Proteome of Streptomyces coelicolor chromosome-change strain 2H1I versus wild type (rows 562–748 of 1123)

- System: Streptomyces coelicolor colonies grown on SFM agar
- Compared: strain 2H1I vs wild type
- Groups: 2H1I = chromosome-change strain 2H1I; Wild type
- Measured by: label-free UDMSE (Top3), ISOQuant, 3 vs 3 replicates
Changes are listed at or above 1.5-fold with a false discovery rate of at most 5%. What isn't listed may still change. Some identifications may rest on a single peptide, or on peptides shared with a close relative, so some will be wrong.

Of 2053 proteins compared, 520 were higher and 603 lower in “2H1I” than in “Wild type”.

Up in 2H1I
Probable ABC-transport system ATP binding protein (SCO6010): 2.8x, 3/3 agree, q=3e-05; Orotate phosphoribosyltransferase (pyrE): 2.8x, 3/3 agree, q=4e-05; Xylose transport system permease protein XylH (SCO6011): 2.8x, 3/3 agree, q=0.0009; Phosphoenolpyruvate carboxylase (ppc): 2.8x, 3/3 agree, q=9e-07; SCO6265: 2.8x, 3/3 agree, q=4e-05; (S)-ureidoglycine aminohydrolase cupin domain-containing protein (SCO6433): 2.8x, 3/3 agree, q=0.0005; Putative lipoprotein SCO4651 (SCO4651): 2.8x, 3/3 agree, q=0.0001; Glycerol kinase 2 (glpK2): 2.8x, 3/3 agree, q=8e-06; Peptide methionine sulfoxide reductase MsrA (msrA): 2.8x, 3/3 agree, q=0.001; Decarboxylase SCD69.10 (SCO4490): 2.7x, 3/3 agree, q=2e-05; Oxidoreductase (SCO6829): 2.7x, 3/3 agree, q=0.0006; Amidohydrolase 3 domain-containing protein (SCO1424): 2.7x, 3/3 agree, q=5e-05; Transcriptional regulatory protein (SCO5828): 2.7x, 3/3 agree, q=0.001; Cyclic dehypoxanthine futalosine synthase (mqnC): 2.7x, 3/3 agree, q=0.0001; Uroporphyrinogen decarboxylase (hemE): 2.7x, 3/3 agree, q=2e-05; DNA polymerase (SCO6084): 2.7x, 3/3 agree, q=0.0001; Acyl-CoA thioesterase (SCO6216): 2.7x, 3/3 agree, q=8e-06; Small RNA 2'-O-methyltransferase (SCO5972): 2.7x, 3/3 agree, q=0.01; Oxidoreductase (SCO4919): 2.7x, 3/3 agree, q=2e-06.
Oxidoreductase (SCO5024): 2.7x, 3/3 agree, q=4e-06; RNA polymerase principal sigma factor HrdD (hrdD): 2.7x, 3/3 agree, q=0.01; Glutamate 5-kinase (proB): 2.6x, 3/3 agree, q=0.0005; N-acetyltransferase domain-containing protein (SCO3913): 2.6x, 3/3 agree, q=0.0002; Ion-transporting ATPase (SCO3577): 2.6x, 3/3 agree, q=5e-05; Acetyltransferase (SCO0222): 2.6x, 3/3 agree, q=0.0002; Lactose phosphotransferase system repressor (SCO1897): 2.6x, 3/3 agree, q=1e-05; RelA/SpoT domain-containing protein (SCO6952): 2.5x, 3/3 agree, q=0.0007; Phenylalanine--tRNA ligase beta subunit (pheT): 2.5x, 3/3 agree, q=3e-06; SCO5044: 2.5x, 3/3 agree, q=4e-06; Oxidoreductase (Putative secreted protein) (SCO0229): 2.5x, 3/3 agree, q=0.02; Adenine deaminase (SCO2546): 2.5x, 3/3 agree, q=0.0007; Reductase iron-sulfur protein (SCO0922): 2.5x, 3/3 agree, q=0.0002; Aminodeoxyfutalosine synthase (mqnE): 2.5x, 3/3 agree, q=2e-05; Oxidoreductase (SCO2285): 2.4x, 3/3 agree, q=0.0002; Integral membrane protein (SCO4474): 2.4x, 3/3 agree, q=8e-05; Membrane protein (SCO1422): 2.4x, 3/3 agree, q=0.0002; Regulatory protein (SCO5747): 2.4x, 3/3 agree, q=0.0001; Secreted protein (SCO1906): 2.4x, 3/3 agree, q=1e-05.
Hydrolase (SCO5172): 2.4x, 3/3 agree, q=0.0004; Maleylpyruvate isomerase family mycothiol-dependent enzyme (SCO1959): 2.4x, 3/3 agree, q=0.0001; Beta-lactamase-related domain-containing protein (SCO2380): 2.4x, 3/3 agree, q=6e-05; Membrane protein (SCO0143): 2.4x, 3/3 agree, q=0.0006; Thioredoxin reductase (trxB): 2.4x, 3/3 agree, q=3e-06; SCO4890: 2.4x, 3/3 agree, q=0.001; ABC transporter transmembrane subunit (SCO1147): 2.4x, 3/3 agree, q=0.0001; S-adenosylmethionine synthase (metK): 2.4x, 3/3 agree, q=4e-06; Enolase 1 (eno1): 2.3x, 3/3 agree, q=3e-06; Phosphoribosylaminoimidazole-succinocarboxamide synthase (purC): 2.3x, 3/3 agree, q=3e-06; Secreted protein (SCO2394): 2.3x, 3/3 agree, q=0.0003; RNA helicase (SCO5166): 2.3x, 3/3 agree, q=1e-05; Aldolase (SCO0852): 2.3x, 3/3 agree, q=4e-06; Secreted protein (SCO4471): 2.3x, 3/3 agree, q=5e-05; Membrane protein (SCO5952): 2.3x, 3/3 agree, q=1e-05; TIR domain-containing protein (SCO0305): 2.3x, 3/3 agree, q=0.0001; Lipoprotein (SCO0930): 2.3x, 3/3 agree, q=0.0005; Oxidoreductase (SCO0769): 2.3x, 3/3 agree, q=1e-05; Hydrolase (SCO5809): 2.3x, 3/3 agree, q=0.0006.
Transcriptional regulator (SCO0296): 2.3x, 3/3 agree, q=0.0004; Peptidase (SCO1676): 2.3x, 3/3 agree, q=1e-05; SCO2614: 2.2x, 3/3 agree, q=1e-05; Dehydrogenase (Putative secreted protein) (SCO2490): 2.2x, 3/3 agree, q=0.0007; SCO5082: 2.2x, 3/3 agree, q=0.0003; Phenylalanine--tRNA ligase alpha subunit (pheS): 2.2x, 3/3 agree, q=4e-05; ATP/GTP-binding protein (SCO1669): 2.2x, 2/2 agree, q=0.01; Probable cysteine desulfurase (csd): 2.2x, 3/3 agree, q=1e-05; Peptide chain release factor 1 (prfA): 2.2x, 3/3 agree, q=0.003; Secreted protein (SCO0888): 2.2x, 3/3 agree, q=0.0006; Shikimate kinase (aroK): 2.2x, 3/3 agree, q=0.0003; Lipoprotein (SCO3194): 2.2x, 3/3 agree, q=0.003; 2-dehydropantoate 2-reductase (SCO0462): 2.2x, 3/3 agree, q=2e-05; VOC domain-containing protein (SCO1841): 2.2x, 3/3 agree, q=7e-05; SCO3731: 2.2x, 3/3 agree, q=0.0001; Large ribosomal subunit protein bL20 (rplT): 2.2x, 3/3 agree, q=0.0002; 2-hydroxyhepta-2,4-diene-1,7-dioate isomerase (SCO2850): 2.1x, 3/3 agree, q=0.004; Arginine--tRNA ligase (argS): 2.1x, 3/3 agree, q=5e-06; Rossmann fold nucleotide-binding protein (SCO5651): 2.1x, 3/3 agree, q=0.0007.
Chaperone protein ClpB (clpB): 2.1x, 3/3 agree, q=4e-06; Membrane protein (SCO4242): 2.1x, 3/3 agree, q=0.0003; HIT domain-containing protein (SCO1530): 2.1x, 3/3 agree, q=0.001; inositol-phosphate phosphatase (SCO6445): 2.1x, 3/3 agree, q=3e-05; SCO4869: 2.1x, 3/3 agree, q=1e-05; Phosphoglucosamine mutase (glmM): 2.1x, 3/3 agree, q=0.0009; ABC-type xenobiotic transporter (SCO3824): 2.1x, 3/3 agree, q=1e-05; SCO7008: 2.1x, 3/3 agree, q=9e-05; Integral membrane protein SCJ12.13c (SCO0201): 2.1x, 3/3 agree, q=0.01; Transport associated protein (SCO1903): 2.1x, 3/3 agree, q=4e-05; Lipid/polyisoprenoid-binding YceI-like domain-containing protein (SCO4030): 2.1x, 3/3 agree, q=0.002; GatB/YqeY domain-containing protein (SCO3581): 2.1x, 3/3 agree, q=0.0001; Uncharacterized protein (SCO6124): 2.1x, 3/3 agree, q=0.01; Ion-transporting ATPase (SCO3578): 2.1x, 3/3 agree, q=0.03; Galactokinase (galK): 2.1x, 3/3 agree, q=0.0003; Pyruvate, phosphate dikinase (SCO2494): 2.1x, 3/3 agree, q=7e-05; DNA methylase (SCO5567): 2x, 3/3 agree, q=0.002; Phosphomethylpyrimidine synthase (thiC): 2x, 3/3 agree, q=8e-05.

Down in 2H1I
Secreted protein (SCO1843): 3x, 3/3 agree, q=0.001; Homogentisate 1,2-dioxygenase (hmgA): 3x, 3/3 agree, q=5e-05; NADH-quinone oxidoreductase subunit F (nuoF): 3x, 3/3 agree, q=8e-06; DNA-binding protein (SCO4198): 3x, 3/3 agree, q=8e-05; Oxidoreductase (SCO3296): 3x, 3/3 agree, q=0.002; CBS domain-containing protein (SCO6637): 3x, 3/3 agree, q=4e-05; SCO3748: 3x, 3/3 agree, q=0.003; SCO2103: 3x, 3/3 agree, q=0.003; DUF3037 domain-containing protein (SCO1348): 3x, 3/3 agree, q=4e-05; Integral membrane transferase (SCO6752): 3x, 3/3 agree, q=0.0001; SCO2118: 2.9x, 3/3 agree, q=0.0002; CD-NTase-associated protein 12/Pycsar effector protein TIR domain-containing protein (SCO3290): 2.9x, 3/3 agree, q=2e-05; SCO5244: 2.9x, 3/3 agree, q=8e-06; Cell division protein SepF 2 (sepF2): 2.9x, 3/3 agree, q=5e-05; DUF1697 domain-containing protein (SCO6092): 2.9x, 3/3 agree, q=0.0002; EcsC family protein (SCO5865): 2.9x, 3/3 agree, q=0.0003; Lipoprotein (SCO5702): 2.9x, 3/3 agree, q=0.0008; Oxidoreductase (SCO6416): 2.9x, 2/2 agree, q=0.0004; peptidylprolyl isomerase (SCO1639): 2.9x, 3/3 agree, q=4e-06; Conserved hypothetical Sun-family protein SCL6.29c (SCO1472): 2.9x, 3/3 agree, q=0.001; Secreted protein (SCO3456): 2.8x, 3/3 agree, q=0.0001; Diacylglycerol O-acyltransferase (SCO0958): 2.8x, 3/3 agree, q=0.0001; Deferrochelatase (SCO2276): 2.8x, 3/3 agree, q=2e-05; Pyridoxamine 5'-phosphate oxidase N-terminal domain-containing protein (SCO4419): 2.8x, 3/3 agree, q=0.0001; Acetyl-coenzyme A synthetase (SCO6195): 2.8x, 3/3 agree, q=0.0004; ABC transporter ATP-binding subunit (SCO5395): 2.8x, 3/3 agree, q=0.002; DNA-binding protein (SCO6770): 2.8x, 3/3 agree, q=0.0006; Phospholipid/glycerol acyltransferase domain-containing protein (SCO3325): 2.8x, 3/3 agree, q=0.02; NADH-quinone oxidoreductase subunit G (nuoG): 2.8x, 3/3 agree, q=1e-05.
SpoIIE family protein phosphatase (SCO0767): 2.8x, 3/3 agree, q=0.0004; UPF0309 protein SCO4393 (SCO4393): 2.8x, 3/3 agree, q=0.0005; Phosphatidylserine decarboxylase proenzyme (psd): 2.7x, 3/3 agree, q=3e-05; TetR-family transcriptional regulator (SCO4167): 2.7x, 2/2 agree, q=0.003; Homoserine kinase (thrB): 2.7x, 3/3 agree, q=4e-05; SCO5444: 2.7x, 3/3 agree, q=4e-05; Indole-3-glycerol phosphate synthase (SCO6059): 2.7x, 3/3 agree, q=0.0008; Secreted protein (SCO3145): 2.7x, 3/3 agree, q=4e-05; Aminopeptidase (Putative secreted protein) (SCO4589): 2.7x, 3/3 agree, q=0.0003; Polyphosphate kinase (ppk): 2.7x, 3/3 agree, q=0.001; Serine/threonine protein phosphatase PstP (SCO3845): 2.7x, 3/3 agree, q=1e-06; Pyrrolo-quinoline quinone repeat domain-containing protein (SCO6621): 2.7x, 3/3 agree, q=0.0002; Glycosyl hydrolase (SCO3481): 2.7x, 3/3 agree, q=3e-05; Putative threonylcarbamoyl-AMP synthase (SCO5362): 2.7x, 3/3 agree, q=0.0001; Glycosyl transferase (SCO0398): 2.6x, 3/3 agree, q=2e-05; Membrane protein (SCO5751): 2.6x, 3/3 agree, q=0.0001; Uncharacterized protein (SCO5605): 2.6x, 3/3 agree, q=9e-05; NADH-quinone oxidoreductase subunit L (nuoL): 2.6x, 3/3 agree, q=4e-06; SAM-dependent methyltransferase (SCO7617): 2.6x, 3/3 agree, q=2e-05; Uncharacterized protein (SCO4173): 2.6x, 3/3 agree, q=0.0003; Alpha amylase (SCO6081): 2.6x, 3/3 agree, q=0.0009; Regulatory protein (SCO3857): 2.6x, 3/3 agree, q=8e-06; Roadblock/LAMTOR2 domain-containing protein (SCO0683): 2.6x, 3/3 agree, q=2e-05; AMP-dependent synthetase/ligase domain-containing protein (SCO3041): 2.6x, 3/3 agree, q=0.001; GmrSD restriction endonucleases N-terminal domain-containing protein (SCO6638): 2.6x, 3/3 agree, q=7e-06; DUF541 domain-containing protein (SCO2021): 2.6x, 3/3 agree, q=4e-06; Glucanase (SCO2838): 2.6x, 3/3 agree, q=6e-05; Putative pterin-4-alpha-carbinolamine dehydratase (SCO6540): 2.6x, 3/3 agree, q=6e-05; SCO5112: 2.6x, 3/3 agree, q=0.005.
Putative adenosine/adenine deaminase (SCO4644): 2.5x, 3/3 agree, q=5e-05; SCO2231: 2.5x, 3/3 agree, q=8e-06; Transcriptional regulator (SCO5840): 2.5x, 3/3 agree, q=0.006; Glycohydrolase (SCO1766): 2.5x, 3/3 agree, q=4e-06; NYN domain-containing protein (SCO2062): 2.5x, 3/3 agree, q=9e-06; Lipoprotein (SCO5110): 2.5x, 3/3 agree, q=0.001; Purine nucleoside phosphorylase (SCO4917): 2.5x, 2/2 agree, q=0.003; Organic hydroperoxide resistance protein (SCO2396): 2.5x, 3/3 agree, q=0.0001; SCO0644: 2.5x, 3/3 agree, q=9e-05; Oxidoreductase (SCO1088): 2.5x, 3/3 agree, q=2e-05; SRPBCC family protein (SCO6482): 2.5x, 3/3 agree, q=8e-07; Membrane protein (SCO3652): 2.5x, 3/3 agree, q=5e-05; ATP /GTP-binding protein (SCO5629): 2.5x, 3/3 agree, q=6e-05; Type II toxin-antitoxin system VapB family antitoxin (SCO4043): 2.5x, 3/3 agree, q=0.0001; Esterase/lipase (SCO2123): 2.5x, 3/3 agree, q=0.0002; Large ribosomal subunit protein bL31 (rpmE): 2.5x, 3/3 agree, q=1e-05; Possible trehalose-phosphate synthase (SCO4290): 2.5x, 3/3 agree, q=0.001; Beta-phosphoglucomutase (SCO0722): 2.4x, 3/3 agree, q=6e-05; SCO4828: 2.4x, 3/3 agree, q=5e-05; Glycosyltransferase (SCO4878): 2.4x, 3/3 agree, q=0.0003; D-amino acid deaminase (SCO4987): 2.4x, 3/3 agree, q=0.001; Zinc-binding oxidoreductase (SCO0780): 2.4x, 3/3 agree, q=2e-05; SCO5539: 2.4x, 3/3 agree, q=4e-05; Molecular chaperone Hsp90 (SCO4331): 2.4x, 3/3 agree, q=5e-05; Lipoprotein (SCO3101): 2.4x, 3/3 agree, q=6e-06; Class I SAM-dependent methyltransferase (SCO4872): 2.4x, 2/2 agree, q=0.002; NADH-quinone oxidoreductase subunit D 2 (nuoD2): 2.4x, 3/3 agree, q=4e-05; VWFA domain-containing protein (SCO2668): 2.4x, 3/3 agree, q=6e-05; Cobalamin-independent methionine synthase MetE C-terminal/archaeal domain-containing protein (SCO5493): 2.4x, 3/3 agree, q=0.002.
Circadian input-output histidine kinase CikA (SCO7327): 2.4x, 3/3 agree, q=0.002; Reductase (SCO4339): 2.3x, 3/3 agree, q=2e-05; Nuclear transport factor 2 family protein (SCO0771): 2.3x, 3/3 agree, q=0.004; SCO3830: 2.3x, 3/3 agree, q=0.01; Pyruvate dehydrogenase (SCO6155): 2.3x, 3/3 agree, q=6e-05; histidine kinase (SCO0871): 2.3x, 3/3 agree, q=0.01.